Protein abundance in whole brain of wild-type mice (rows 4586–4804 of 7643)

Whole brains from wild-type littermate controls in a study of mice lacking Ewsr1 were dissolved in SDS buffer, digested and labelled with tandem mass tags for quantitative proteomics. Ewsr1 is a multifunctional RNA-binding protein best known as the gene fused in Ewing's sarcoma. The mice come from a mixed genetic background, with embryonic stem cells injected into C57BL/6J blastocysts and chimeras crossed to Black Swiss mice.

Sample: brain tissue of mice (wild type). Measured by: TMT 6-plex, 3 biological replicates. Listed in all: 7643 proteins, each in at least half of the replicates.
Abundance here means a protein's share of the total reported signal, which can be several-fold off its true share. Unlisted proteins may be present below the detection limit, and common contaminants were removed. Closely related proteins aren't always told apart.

Mab21l1 – Putative nucleotidyltransferase MAB21L1 — 27 ppm
Plekha1 – Pleckstrin homology domain-containing family A member 1 — 27 ppm
Wwc1 – Protein KIBRA — 27 ppm
Acp2 – Lysosomal acid phosphatase — 27 ppm
Rapgefl1 – Rap guanine nucleotide exchange factor-like 1 — 27 ppm
Fxn – Frataxin — 27 ppm
Ncbp2 – Nuclear cap-binding protein subunit 2 — 27 ppm
Elac1 – Zinc phosphodiesterase ELAC protein 1 — 27 ppm
Mta3 – Metastasis-associated protein MTA3 — 27 ppm
Polr2c – Putative uncharacterized protein — 27 ppm
Cobll1 – Cordon-bleu protein-like 1 — 27 ppm
Smyd5 – Protein-lysine N-trimethyltransferase SMYD5 — 27 ppm
Cox15 – Heme A synthase COX15 — 27 ppm
Spred1 – Sprouty-related, EVH1 domain-containing protein 1 — 27 ppm
Gnl3 – Putative uncharacterized protein — 27 ppm
Babam1 – BRISC and BRCA1-A complex member 1 — 27 ppm
Bag4 – BAG family molecular chaperone regulator 4 — 27 ppm
Ubqln4 – Ubiquilin-4 — 27 ppm
Tbcc – Tubulin-specific chaperone C — 27 ppm
Dnajc15 – DnaJ homolog subfamily C member 15 — 27 ppm
Grik3 – Glutamate receptor ionotropic, kainate 3 — 27 ppm
Sap30bp – SAP30-binding protein — 27 ppm
Bbs2 – BBSome complex member BBS2 — 27 ppm
Akap11 – Protein Akap11 — 27 ppm
Gtf2b – General transcription factor IIB — 27 ppm
Nelfa – Putative uncharacterized protein — 27 ppm
Zfand2b – AN1-type zinc finger protein 2B — 27 ppm
Casq2 – Calsequestrin — 27 ppm
Maco1 – Macoilin — 27 ppm
Srek1 – Splicing regulatory glutamine/lysine-rich protein 1 — 27 ppm
Eogt – EGF domain-specific O-linked N-acetylglucosamine transferase — 27 ppm
Luzp2 – Leucine zipper protein 2 — 27 ppm
Antkmt – Adenine nucleotide translocase lysine N-methyltransferase — 27 ppm
Ubap1 – Ubiquitin-associated protein 1 — 27 ppm
Pqbp1 – Polyglutamine-binding protein 1 — 27 ppm
Matk – Megakaryocyte-associated tyrosine kinase, isoform CRA_c — 27 ppm
Ramac – RNA guanine-N7 methyltransferase activating subunit — 27 ppm
Foxk2 – Forkhead box protein K2 — 26 ppm
Loh12cr1 – Loss of heterozygosity 12 chromosomal region 1 protein homolog — 26 ppm
Pi4kb – Phosphatidylinositol 4-kinase beta — 26 ppm
Ppp1r37 – Protein phosphatase 1 regulatory subunit 37 — 26 ppm
Scfd2 – Putative uncharacterized protein — 26 ppm
Tbr1 – T-box brain protein 1 — 26 ppm
Snx14 – Sorting nexin-14 — 26 ppm
Slc25a32 – Solute carrier family 25 member 32 — 26 ppm
Dcaf11 – Putative uncharacterized protein — 26 ppm
Kif1c – Kinesin-like protein KIF1C — 26 ppm
Garem1 – GRB2-associated and regulator of MAPK protein — 26 ppm
Rasgrp1 – RAS guanyl-releasing protein 1 — 26 ppm
Phf14 – PHD finger protein 14 — 26 ppm
Kcnt1 – Potassium channel subfamily T member 1 — 26 ppm
Coq10a – Protein Coq10a — 26 ppm
Q8BN57 – Protein C3orf33 homolog — 26 ppm
Coa3 – Cytochrome c oxidase assembly factor 3 homolog, mitochondrial — 26 ppm
Msh6 – DNA mismatch repair protein Msh6 — 26 ppm
Pik3r2 – Phosphatidylinositol 3-kinase regulatory subunit beta — 26 ppm
Fads2 – Acyl-CoA 6-desaturase — 26 ppm
Atp6v1g1 – ATPase, H+ transporting, lysosomal V1 subunit G1 — 26 ppm
Pelp1 – Proline-, glutamic acid- and leucine-rich protein 1 — 26 ppm
Klhl11 – Kelch-like 11 (Drosophila) — 26 ppm
Xrcc4 – DNA repair protein XRCC4 — 26 ppm
Tmf1 – TATA element modulatory factor — 26 ppm
Spata2l – RIKEN cDNA 2610039E05, isoform CRA_a — 26 ppm
Pla2g15 – Lysosomal phospholipase A and acyltransferase — 26 ppm
Uap1 – Putative uncharacterized protein — 26 ppm
Ppp1r16a – Protein phosphatase 1 regulatory subunit 16A — 26 ppm
Riox1 – Ribosomal oxygenase 1 — 26 ppm
Trmt10c – tRNA methyltransferase 10 homolog C — 26 ppm
Ncstn – MKIAA0253 protein — 26 ppm
Cops7b – COP9 signalosome complex subunit 7b — 26 ppm
Ergic3 – Endoplasmic reticulum-Golgi intermediate compartment protein 3 — 26 ppm
Clcn4 – H(+)/Cl(-) exchange transporter 4 — 26 ppm
Fer – Tyrosine-protein kinase Fer — 26 ppm
Iah1 – Isoamyl acetate-hydrolyzing esterase 1 homolog — 26 ppm
Qrich1 – Glutamine-rich protein 1 — 26 ppm
Sh2d3c – SH2 domain-containing protein 3C — 26 ppm
Dcaf1 – DDB1- and CUL4-associated factor 1 — 26 ppm
Nfyc – Nuclear transcription factor Y subunit gamma — 26 ppm
Mrps16 – Small ribosomal subunit protein bS16m — 26 ppm
Tmem94 – Transmembrane protein 94 — 26 ppm
Myorg – Myogenesis-regulating glycosidase — 26 ppm
Mapkap1 – Target of rapamycin complex 2 subunit MAPKAP1 — 26 ppm
Klhl22 – Kelch-like protein 22 — 26 ppm
Tle4 – Putative uncharacterized protein — 26 ppm
Fam73a – Family with sequence similarity 73, member A — 26 ppm
Lsm8 – U6 snRNA-associated Sm-like protein LSm8 — 26 ppm
Mocs1 – Molybdenum cofactor biosynthesis protein 1 — 26 ppm
Rbm28 – RNA-binding protein 28 — 26 ppm
Znf326 – DBIRD complex subunit ZNF326 — 26 ppm
Mix23 – Protein MIX23 — 26 ppm
Fads1 – Acyl-CoA (8-3)-desaturase — 26 ppm
Hmgn1 – Non-histone chromosomal protein HMG-14 — 26 ppm
Usp13 – Ubiquitin carboxyl-terminal hydrolase 13 — 26 ppm
Sgpp1 – Sphingosine-1-phosphate phosphatase 1, isoform CRA_a — 26 ppm
Tut7 – Terminal uridylyltransferase 7 — 26 ppm
Nup85 – Nuclear pore complex protein Nup85 — 26 ppm
Mbd2 – Methyl-CpG-binding domain protein 2 — 26 ppm
Syt13 – Synaptotagmin-13 — 26 ppm
Raf1 – RAF proto-oncogene serine/threonine-protein kinase — 26 ppm
Znf385b – Zinc finger protein 385B — 26 ppm
Alg1 – Chitobiosyldiphosphodolichol beta-mannosyltransferase — 26 ppm
Aida – Axin interactor, dorsalization-associated protein — 26 ppm
Gdpgp1 – GDP-D-glucose phosphorylase 1 — 26 ppm
Fastkd2 – FAST kinase domain-containing protein 2, mitochondrial — 26 ppm
Gm20547 – Protein Gm20547 — 26 ppm
Col6a2 – Collagen alpha-2(VI) chain — 26 ppm
Ppcs – Phosphopantothenate--cysteine ligase — 26 ppm
Ift122 – Intraflagellar transport protein 122 homolog — 26 ppm
Msrb2 – Methionine-R-sulfoxide reductase B2, mitochondrial — 26 ppm
Evi5 – Ecotropic viral integration site 5 protein — 26 ppm
Adam17 – Disintegrin and metalloproteinase domain-containing protein 17 — 26 ppm
Rab34 – Ras-related protein Rab-34 — 26 ppm
Ppp1r14a – Protein phosphatase 1 regulatory subunit 14A — 26 ppm
Vma22 – Vacuolar ATPase assembly protein VMA22 — 26 ppm
Prcc – Papillary renal cell carcinoma (Translocation-associated) — 26 ppm
Steap3 – Metalloreductase STEAP3 — 26 ppm
Itgb2 – Integrin beta-2 — 25 ppm
Frmd8 – FERM domain-containing protein 8 — 25 ppm
Selenos – Selenoprotein S — 25 ppm
Extl2 – Putative uncharacterized protein — 25 ppm
Nop16 – Nucleolar protein 16 — 25 ppm
Nol3 – Apoptosis repressor interacting with CARD — 25 ppm
Tmco1 – Putative uncharacterized protein — 25 ppm
Slitrk1 – MKIAA1910 protein — 25 ppm
Slc35g2 – Solute carrier family 35 member G2 — 25 ppm
Lamtor3 – Ragulator complex protein LAMTOR3 — 25 ppm
Fbxo38 – F-box only protein 38 — 25 ppm
Hsbp1 – Heat shock factor-binding protein 1 — 25 ppm
Memo1 – Putative uncharacterized protein — 25 ppm
Gigyf1 – GRB10-interacting GYF protein 1 — 25 ppm
4933434E20Rik – NICE-3 — 25 ppm
Emb – Embigin — 25 ppm
COI – Cytochrome c oxidase subunit 1 — 25 ppm
Paip2b – Polyadenylate-binding protein-interacting protein 2B — 25 ppm
Cyp4x1 – Cytochrome P450 4X1 — 25 ppm
Nvl – Nuclear valosin-containing protein-like — 25 ppm
Dlg1 – Disks large homolog 1 — 25 ppm
Fbxo44 – F-box only protein 44 — 25 ppm
Sparc – Putative uncharacterized protein — 25 ppm
Nek7 – Serine/threonine-protein kinase Nek7 — 25 ppm
Ggt1 – Glutathione hydrolase 1 proenzyme — 25 ppm
Golim4 – Golgi integral membrane protein 4 — 25 ppm
Dync2i2 – Cytoplasmic dynein 2 intermediate chain 2 — 25 ppm
Dtd2 – D-aminoacyl-tRNA deacylase 2 — 25 ppm
Spock1 – Testican-1 — 25 ppm
Aatk – Serine/threonine-protein kinase LMTK1 — 25 ppm
Naprt – Nicotinate phosphoribosyltransferase — 25 ppm
Naaa – Putative uncharacterized protein — 25 ppm
Ubp1 – Upstream-binding protein 1 — 25 ppm
Aff4 – AF4/FMR2 family member 4 — 25 ppm
Serpinf2 – Serine (Or cysteine) peptidase inhibitor, clade F, member 2, isoform CRA_c — 25 ppm
Gdap2 – Ganglioside-induced differentiation-associated protein 2 — 25 ppm
Susd2 – Sushi domain-containing protein 2 — 25 ppm
Rasa2 – Putative uncharacterized protein — 25 ppm
Dcaf8 – DDB1- and CUL4-associated factor 8 — 25 ppm
Nat8l – N-acetylaspartate synthetase — 25 ppm
Lynx1 – Ly-6/neurotoxin-like protein 1 — 25 ppm
Atg4b – Putative uncharacterized protein — 25 ppm
Ccm2 – Cerebral cavernous malformations protein 2 homolog — 25 ppm
Map3k7 – Map3k7 protein — 25 ppm
Eef1akmt1 – EEF1A lysine methyltransferase 1 — 25 ppm
Dym – Dymeclin — 25 ppm
Pcbd2 – Pterin-4-alpha-carbinolamine dehydratase 2 — 25 ppm
Msi1 – RNA-binding protein Musashi homolog 1 — 25 ppm
Drp2 – Dystrophin-related protein 2 — 25 ppm
Alg5 – Putative uncharacterized protein — 25 ppm
Cog1 – Putative uncharacterized protein — 25 ppm
Dhx38 – DEAH (Asp-Glu-Ala-His) box polypeptide 38 — 25 ppm
Cpeb4 – Cytoplasmic polyadenylation element-binding protein 4 — 25 ppm
Focad – Focadhesin — 25 ppm
Cwc22 – Pre-mRNA-splicing factor CWC22 homolog — 25 ppm
Phactr2 – Phosphatase and actin regulator — 25 ppm
Cdh15 – Cadherin-15 — 25 ppm
Rimoc1 – RAB7A-interacting MON1-CCZ1 complex subunit 1 — 25 ppm
Tubb6 – Tubulin beta-6 chain — 25 ppm
Atf2 – Cyclic AMP-dependent transcription factor ATF-2 — 25 ppm
Bbs1 – BBSome complex member BBS1 — 25 ppm
Polr2e – DNA-directed RNA polymerases I, II, and III subunit RPABC1 — 25 ppm
Gpc4 – Glypican-4 — 25 ppm
Egln1 – Egl nine homolog 1 — 25 ppm
Cox7a1 – Cytochrome c oxidase subunit 7A1, mitochondrial — 25 ppm
Mrpl27 – Large ribosomal subunit protein bL27m — 24 ppm
Emc4 – ER membrane protein complex subunit 4 — 24 ppm
Gnl3l – Guanine nucleotide-binding protein-like 3-like protein — 24 ppm
Cnot10 – CCR4-NOT transcription complex subunit 10 — 24 ppm
Srp14 – Signal recognition particle 14 kDa protein — 24 ppm
Kiaa1671 – Uncharacterized protein KIAA1671 — 24 ppm
Entpd5 – Ectonucleoside triphosphate diphosphohydrolase 5 — 24 ppm
Cyth3 – MKIAA4241 protein — 24 ppm
Kcnq5 – Potassium voltage-gated channel subfamily KQT member 5 — 24 ppm
Tmem230 – Transmembrane protein 230 — 24 ppm
Hs1bp3 – HCLS1-binding protein 3 — 24 ppm
Stn1 – CST complex subunit STN1 — 24 ppm
Tmem126b – Complex I assembly factor TMEM126B, mitochondrial — 24 ppm
Commd5 – COMM domain-containing protein 5 — 24 ppm
Mul1 – Mitochondrial ubiquitin ligase activator of NFKB 1 — 24 ppm
Vps37c – Vacuolar protein sorting-associated protein 37C — 24 ppm
Dhx8 – MKIAA4096 protein — 24 ppm
Rai14 – Ankycorbin — 24 ppm
Fam50a – Protein FAM50A — 24 ppm
Galc – Galactocerebrosidase — 24 ppm
Mlip – Muscular LMNA-interacting protein — 24 ppm
Tmem214 – Transmembrane protein 214 — 24 ppm
Phyh – Phytanoyl-CoA dioxygenase, peroxisomal — 24 ppm
Tha1 – L-threonine aldolase — 24 ppm
Galnt13 – Polypeptide N-acetylgalactosaminyltransferase 13 — 24 ppm
Tmem68 – DGAT1/2-independent enzyme synthesizing storage lipids — 24 ppm
Spata2 – Spermatogenesis-associated protein 2 — 24 ppm
Plppr3 – Phospholipid phosphatase-related protein type 3 — 24 ppm
Castor2 – Cytosolic arginine sensor for mTORC1 subunit 2 — 24 ppm
Gpc5 – Glypican-5 — 24 ppm
Slc25a29 – Mitochondrial basic amino acids transporter — 24 ppm
Fez1 – Fasciculation and elongation protein zeta-1 — 24 ppm
Glipr2 – Golgi-associated plant pathogenesis-related protein 1 — 24 ppm
Slc4a7 – Sodium bicarbonate cotransporter NBCn1-D — 24 ppm
Prpf39 – Pre-mRNA-processing factor 39 — 24 ppm
Ankrd13a – Putative uncharacterized protein — 24 ppm
Cnot4 – CCR4-NOT transcription complex subunit 4 — 24 ppm
Rnf25 – E3 ubiquitin-protein ligase RNF25 — 24 ppm